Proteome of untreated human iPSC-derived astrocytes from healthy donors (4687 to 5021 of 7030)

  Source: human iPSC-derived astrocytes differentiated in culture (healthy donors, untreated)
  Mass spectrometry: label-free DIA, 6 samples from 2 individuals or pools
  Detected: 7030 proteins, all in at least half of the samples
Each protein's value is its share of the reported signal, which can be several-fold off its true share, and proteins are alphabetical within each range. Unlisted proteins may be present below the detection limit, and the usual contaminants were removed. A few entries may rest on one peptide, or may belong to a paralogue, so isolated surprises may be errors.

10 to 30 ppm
AATF (Protein AATF); ABCB8 (Mitochondrial potassium channel ATP-binding subunit); ABCC5 (ATP-binding cassette sub-family C member 5); ACADS (Short-chain specific acyl-CoA dehydrogenase, mitochondrial); ADAM15 (Disintegrin and metalloproteinase domain-containing protein 15); ADGB (Androglobin); AGFG2 (Arf-GAP domain and FG repeat-containing protein 2); AKR1C2/AKR1C1 (Aldo-keto reductase family 1 member C2); AKTIP (AKT-interacting protein); ANAPC7 (Anaphase-promoting complex subunit 7); ANK3 (Ankyrin-3); ANKZF1 (tRNA endonuclease ANKZF1); AP4E1 (AP-4 complex subunit epsilon-1); APH1A (Gamma-secretase subunit APH-1A); APH1B (Gamma-secretase subunit APH-1B); ARAF (Serine/threonine-protein kinase A-Raf); ARHGEF11 (Rho guanine nucleotide exchange factor 11); ARHGEF6 (Rho guanine nucleotide exchange factor 6); ARMC10 (Armadillo repeat-containing protein 10); ARPP19 (cAMP-regulated phosphoprotein 19); ARVCF (Splicing regulator ARVCF); ASF1A (Histone chaperone ASF1A); ASPM (Abnormal spindle-like microcephaly-associated protein); ATG5 (Autophagy protein 5); ATP13A2 (Polyamine-transporting ATPase 13A2); ATP6AP2 (Renin receptor); ATP7A (Copper-transporting ATPase 1); AVEN (Cell death regulator Aven); B4GAT1 (Beta-1,4-glucuronyltransferase 1).
BAD (Bcl2-associated agonist of cell death); BAG4 (BAG family molecular chaperone regulator 4); BBS1 (BBSome complex member BBS1); BBS7 (BBSome complex member BBS7); BCAR3 (Breast cancer anti-estrogen resistance protein 3); BCKDK (Branched-chain alpha-ketoacid dehydrogenase kinase); BDH1 (D-beta-hydroxybutyrate dehydrogenase, mitochondrial); C19orf47 (Uncharacterized protein C19orf47); C7orf25 (UPF0415 protein C7orf25); CADPS2/CADPS (Calcium-dependent secretion activator 2); CALCOCO2 (Calcium-binding and coiled-coil domain-containing protein 2); CAPN15 (Calpain-15); CAPN5 (Calpain-5); CAPN7 (Calpain-7); CASP7 (Caspase-7); CCDC134 (Coiled-coil domain-containing protein 134); CCDC137 (Coiled-coil domain-containing protein 137); CCND1 (G1/S-specific cyclin-D1); CD248 (Endosialin); CD55 (Complement decay-accelerating factor); CDK9 (Cyclin-dependent kinase 9); CDYL (Chromodomain Y-like protein); CENPF (Centromere protein F); CEP41 (Centrosomal protein of 41 kDa); CFH (Complement factor H); CLN6 (Ceroid-lipofuscinosis neuronal protein 6); COBLL1 (Cordon-bleu protein-like 1); COG8 (Conserved oligomeric Golgi complex subunit 8); CPNE7 (Copine-7).
CSNK1E (Casein kinase I isoform epsilon); CSTF2T (Cleavage stimulation factor subunit 2 tau variant); CTIF (CBP80/20-dependent translation initiation factor); CUTC (Copper homeostasis protein cutC homolog); CWC15 (Spliceosome-associated protein CWC15 homolog); CYGB (Cytoglobin); CYLD (Ubiquitin carboxyl-terminal hydrolase CYLD); DCUN1D1 (DCN1-like protein 1); DDX60 (Probable ATP-dependent RNA helicase DDX60); DENND2A (DENN domain-containing protein 2A); DGLUCY (D-glutamate cyclase, mitochondrial); DHODH (Dihydroorotate dehydrogenase (quinone), mitochondrial); DHTKD1 (2-oxoadipate dehydrogenase complex component E1); DHX8 (ATP-dependent RNA helicase DHX8); DIMT1 (Dimethyladenosine transferase); DKK3 (Dickkopf-related protein 3); DNAJB12 (DnaJ homolog subfamily B member 12); DNAJC17 (DnaJ homolog subfamily C member 17); DPH5 (Diphthine methyl ester synthase); DUS2 (tRNA-dihydrouridine(20) synthase [NAD(P)+]-like); ECM1 (Extracellular matrix protein 1); EDNRA (Endothelin-1 receptor); EEF2K (Eukaryotic elongation factor 2 kinase); EIF4EBP1 (Eukaryotic translation initiation factor 4E-binding protein 1); ELOA (Elongin-A); EPB41L5 (Band 4.1-like protein 5); EPN1 (Epsin-1); EPN2 (Epsin-2); ESF1 (ESF1 homolog).
EXOSC1 (Exosome complex component CSL4); F3 (Tissue factor); FADS3 (Fatty acid desaturase 3); FAM169A (Soluble lamin-associated protein of 75 kDa); FAM3A (Protein FAM3A); FAS (Tumor necrosis factor receptor superfamily member 6); FBLL1/FBL (RNA 2'-O-methyltransferase FBLL1); FBXW11/BTRC (F-box/WD repeat-containing protein 11); FBXW9 (F-box/WD repeat-containing protein 9); FCSK (L-fucose kinase); FGD4 (FYVE, RhoGEF and PH domain-containing protein 4); FLCN (Folliculin); GALNT6 (Polypeptide N-acetylgalactosaminyltransferase 6); GDAP2 (Ganglioside-induced differentiation-associated protein 2); GOLGA7 (Golgin subfamily A member 7); GOSR1 (Golgi SNAP receptor complex member 1); GPR180 (Integral membrane protein GPR180); GTF2E1 (General transcription factor IIE subunit 1); GTF3C4 (General transcription factor 3C polypeptide 4); HDDC2 (5'-deoxynucleotidase HDDC2); HIKESHI (Protein Hikeshi); HINT2 (Adenosine 5'-monophosphoramidase HINT2); HIRIP3 (HIRA-interacting protein 3); HPF1 (Histone PARylation factor 1); HPS6 (BLOC-2 complex member HPS6); HSPBP1 (Hsp70-binding protein 1); HTATIP2 (Protein HTATIP2); IAH1 (Isoamyl acetate-hydrolyzing esterase 1 homolog); IBA57 (Iron-sulfur cluster assembly factor IBA57, mitochondrial).
IFT172 (Intraflagellar transport protein 172 homolog); IGF1R (Insulin-like growth factor 1 receptor); IGFBP5 (Insulin-like growth factor-binding protein 5); IL17RA (Interleukin-17 receptor A); IMP3 (U3 small nucleolar ribonucleoprotein protein IMP3); INPP4A (Inositol polyphosphate-4-phosphatase type I A); INPP5A (Inositol polyphosphate-5-phosphatase A); INTS11 (Integrator complex subunit 11); INTS12 (Integrator complex subunit 12); INTS13 (Integrator complex subunit 13); ISOC2 (Isochorismatase domain-containing protein 2); ITGA11 (Integrin alpha-11); ITSN2 (Intersectin-2); IVNS1ABP (Influenza virus NS1A-binding protein); JUND (Transcription factor JunD); KATNB1 (Katanin p80 WD40 repeat-containing subunit B1); KIDINS220 (Kinase D-interacting substrate of 220 kDa); KIF11 (Kinesin-like protein KIF11); KIF15 (Kinesin-like protein KIF15); KIF16B (Kinesin-like protein KIF16B); KNL1 (Outer kinetochore KNL1 complex subunit KNL1); KRTCAP2 (Dolichyl-diphosphooligosaccharide--protein glycosyltransferase subunit KCP2); LACTB2 (Endoribonuclease LACTB2); LARP6 (La-related protein 6); LDLRAP1 (Low density lipoprotein receptor adapter protein 1); LIG4 (DNA ligase 4); LIMD1 (LIM domain-containing protein 1); LSM7 (U6 snRNA-associated Sm-like protein LSm7); LZIC (Protein LZIC).
MAP3K20 (Mitogen-activated protein kinase kinase kinase 20); MAPKBP1 (Mitogen-activated protein kinase-binding protein 1); MBLAC2 (Acyl-coenzyme A thioesterase MBLAC2); MCAT (Malonyl-CoA-acyl carrier protein transacylase, mitochondrial); MCOLN1 (Mucolipin-1); MDK (Midkine); MDN1 (Midasin); MIA2 (Melanoma inhibitory activity protein 2); MIB1 (E3 ubiquitin-protein ligase MIB1); MLLT1 (Protein ENL); MLYCD (Malonyl-CoA decarboxylase, mitochondrial); MORF4L1 (Mortality factor 4-like protein 1); MPDZ (Multiple PDZ domain protein); MPP1 (55 kDa erythrocyte membrane protein); MRPL43 (Large ribosomal subunit protein mL43); MRPS7 (Small ribosomal subunit protein uS7m); MRRF (Ribosome-recycling factor, mitochondrial); MRTFA/MRTFB (Myocardin-related transcription factor A); MSI1/MSI2 (RNA-binding protein Musashi homolog 1); MTNAP1 (Mitochondrial nucleoid-associated protein 1); MYH16 (Putative uncharacterized protein MYH16); MYORG (Myogenesis-regulating glycosidase); NAA40 (N-alpha-acetyltransferase 40); NADK (NAD kinase); NAPRT (Nicotinate phosphoribosyltransferase); NCAPD2 (Condensin complex subunit 1); NEK1 (Serine/threonine-protein kinase Nek1); NELFCD (Negative elongation factor C/D); NENF (Neudesin).
NEO1 (Neogenin); NGLY1 (Peptide-N(4)-(N-acetyl-beta-glucosaminyl)asparagine amidase); NHLRC3 (NHL repeat-containing protein 3); NHSL1 (NHS-like protein 1); NIPBL (Nipped-B-like protein); NISCH (Nischarin); NMI (N-myc-interactor); NMNAT1 (Nicotinamide/nicotinic acid mononucleotide adenylyltransferase 1); NR2F1/NR2F2 (COUP transcription factor 1); NUDT11 (Diphosphoinositol polyphosphate phosphohydrolase 3-beta); NUP62 (Nuclear pore glycoprotein p62); OBSL1 (Obscurin-like protein 1); P4HTM (Transmembrane prolyl 4-hydroxylase); PACC1 (Proton-activated chloride channel); PAFAH2 (Platelet-activating factor acetylhydrolase 2, cytoplasmic); PAPOLA (Poly(A) polymerase alpha); PARS2 (Probable proline--tRNA ligase, mitochondrial); PAXBP1 (PAX3- and PAX7-binding protein 1); PCBD2 (Pterin-4-alpha-carbinolamine dehydratase 2); PCDHGB7 (Protocadherin gamma-B7); PDCD2L (Programmed cell death protein 2-like); PERP (p53 apoptosis effector related to PMP-22); PEX3 (Peroxisomal biogenesis factor 3); PEX5 (Peroxisomal targeting signal 1 receptor); PFKFB2 (6-phosphofructo-2-kinase/fructose-2,6-bisphosphatase 2); PGGHG (Protein-glucosylgalactosylhydroxylysine glucosidase); PHACTR2 (Phosphatase and actin regulator 2); PHF14 (PHD finger protein 14); PHF2 (Lysine-specific demethylase PHF2).
PHYHD1 (Phytanoyl-CoA dioxygenase domain-containing protein 1); PIGO (GPI ethanolamine phosphate transferase 3, catalytic subunit); PIP5K1A (Phosphatidylinositol 4-phosphate 5-kinase type-1 alpha); PLCD4 (1-phosphatidylinositol 4,5-bisphosphate phosphodiesterase delta-4); PLEKHH1 (Pleckstrin homology domain-containing family H member 1); PLEKHM2 (Pleckstrin homology domain-containing family M member 2); PLXDC2 (Plexin domain-containing protein 2); PNKD (Probable thioesterase PNKD); PODXL (Podocalyxin); POLB (DNA polymerase beta); POLG (DNA polymerase subunit gamma-1); POLR1E (DNA-directed RNA polymerase I subunit RPA49); POMGNT1 (Protein O-linked-mannose beta-1,2-N-acetylglucosaminyltransferase 1); PPP1R13L (RelA-associated inhibitor); PPP2R5B (Serine/threonine-protein phosphatase 2A 56 kDa regulatory subunit beta isoform); PPT2 (Lysosomal thioesterase PPT2); PRAG1 (Inactive tyrosine-protein kinase PRAG1); PRH1 (Salivary acidic proline-rich phosphoprotein 1/2); PRKACB (cAMP-dependent protein kinase catalytic subunit beta); PRMT2 (Protein arginine N-methyltransferase 2); PRMT3 (Protein arginine N-methyltransferase 3); PTEN (Phosphatidylinositol 3,4,5-trisphosphate 3-phosphatase and dual-specificity protein phosphatase PTEN); PUDP (Pseudouridine-5'-phosphatase); PUS7 (Pseudouridylate synthase 7 homolog); PYGM (Glycogen phosphorylase, muscle form); RABEP2 (Rab GTPase-binding effector protein 2); RALGPS2 (Ras-specific guanine nucleotide-releasing factor RalGPS2); RB1CC1 (RB1-inducible coiled-coil protein 1); RBM27 (RNA-binding protein 27).
RBM7 (RNA-binding protein 7); RBMX2 (RNA-binding motif protein, X-linked 2); RBMXL1 (RNA binding motif protein, X-linked-like-1); REEP4 (Receptor expression-enhancing protein 4); RHBDD2 (Rhomboid domain-containing protein 2); RHBDF1 (Inactive rhomboid protein 1); RHBDF2 (Inactive rhomboid protein 2); RIOK2 (Serine/threonine-protein kinase RIO2); RNF214 (RING finger protein 214); RNF31 (E3 ubiquitin-protein ligase RNF31); RPP14 (Ribonuclease P protein subunit p14); RPP40 (Ribonuclease P protein subunit p40); RRP15 (RRP15-like protein); RRP7A (Ribosomal RNA-processing protein 7 homolog A); RSPRY1 (RING finger and SPRY domain-containing protein 1); RUFY2 (RUN and FYVE domain-containing protein 2); RWDD1 (RWD domain-containing protein 1); RXRB (Retinoic acid receptor RXR-beta); SBNO1 (Protein strawberry notch homolog 1); SEMA6B (Semaphorin-6B); SERPINB7 (Serpin B7); SETDB1 (Histone-lysine N-methyltransferase SETDB1); SH3KBP1 (SH3 domain-containing kinase-binding protein 1); SHB (SH2 domain-containing adapter protein B); SLC18B1 (MFS-type transporter SLC18B1); SLC20A2 (Sodium-dependent phosphate transporter 2); SLC25A29 (Mitochondrial basic amino acids transporter); SLC37A3 (Sugar phosphate exchanger 3); SLC41A3 (Solute carrier family 41 member 3).
SLC52A2 (Solute carrier family 52, riboflavin transporter, member 2); SLC7A6OS (Probable RNA polymerase II nuclear localization protein SLC7A6OS); SLMAP (Sarcolemmal membrane-associated protein); SMAD1/SMAD5 (Mothers against decapentaplegic homolog 1); SMG6 (Telomerase-binding protein EST1A); SNAP29 (Synaptosomal-associated protein 29); SNIP1 (Smad nuclear-interacting protein 1); SNX15 (Sorting nexin-15); SPEN (Msx2-interacting protein); SRBD1 (S1 RNA-binding domain-containing protein 1); STAG1 (Cohesin subunit SA-1); STAG2 (Cohesin subunit SA-2); STARD7 (StAR-related lipid transfer protein 7, mitochondrial); STK33 (Serine/threonine-protein kinase 33); STX3 (Syntaxin-3); SULF2 (Extracellular sulfatase Sulf-2); SV2A (Synaptic vesicle glycoprotein 2A); SYAP1 (Synapse-associated protein 1); SYNE2 (Nesprin-2); SYNJ2 (Synaptojanin-2); SYNPO2 (Synaptopodin-2); SYNRG (Synergin gamma); TASOR (Protein TASOR); TBC1D22A (TBC1 domain family member 22A); TECPR2 (Tectonin beta-propeller repeat-containing protein 2); TELO2 (Telomere length regulation protein TEL2 homolog); TEX2 (Testis-expressed protein 2); TFB2M (Dimethyladenosine transferase 2, mitochondrial); TGFB1I1 (Transforming growth factor beta-1-induced transcript 1 protein).
THEM4 (Acyl-coenzyme A thioesterase THEM4); TJAP1 (Tight junction-associated protein 1); TMEM120B (Transmembrane protein 120B); TMEM168 (Transmembrane protein 168); TMEM223 (Transmembrane protein 223); TMEM230 (Transmembrane protein 230); TMEM237 (Transmembrane protein 237); TMEM59 (Transmembrane protein 59); TNIK (TRAF2 and NCK-interacting protein kinase); TPCN1 (Two pore channel protein 1); TRAF3 (TNF receptor-associated factor 3); TRAF3IP1 (TRAF3-interacting protein 1); TRAPPC12 (Trafficking protein particle complex subunit 12); TRIM2 (Tripartite motif-containing protein 2); TRIM65 (E3 ubiquitin-protein ligase TRIM65); TSPAN4 (Tetraspanin-4); TTN (Titin); UAP1L1 (UDP-N-acetylhexosamine pyrophosphorylase-like protein 1); UBE2G1 (Ubiquitin-conjugating enzyme E2 G1); UBE2J1 (Ubiquitin-conjugating enzyme E2 J1); UBP1 (Upstream-binding protein 1); UBTD2/UBTD1 (Ubiquitin domain-containing protein 2); UCK2 (Uridine-cytidine kinase 2); UHRF2 (E3 ubiquitin-protein ligase UHRF2); UQCC1 (Ubiquinol-cytochrome c reductase complex assembly factor 1); UQCR10 (Cytochrome b-c1 complex subunit 9); USP25 (Ubiquitin carboxyl-terminal hydrolase 25); USP48 (Ubiquitin carboxyl-terminal hydrolase 48); UTP6 (U3 small nucleolar RNA-associated protein 6 homolog).
VASN (Vasorin); VIRMA (Protein virilizer homolog); VPS8 (Vacuolar protein sorting-associated protein 8 homolog); WDFY3 (WD repeat and FYVE domain-containing protein 3); WDR24 (GATOR2 complex protein WDR24); WDR45 (WD repeat domain phosphoinositide-interacting protein 4); WDR47 (WD repeat-containing protein 47); WIZ (Protein Wiz); YIPF3 (Protein YIPF3); YIPF4 (Protein YIPF4); YPEL5 (Protein yippee-like 5); ZCCHC3 (Zinc finger CCHC domain-containing protein 3); ZDHHC13/ZDHHC17 (Palmitoyltransferase ZDHHC13); ZFYVE19 (Abscission/NoCut checkpoint regulator); ZNF512B (Zinc finger protein 512B); ZYG11B (Protein zyg-11 homolog B).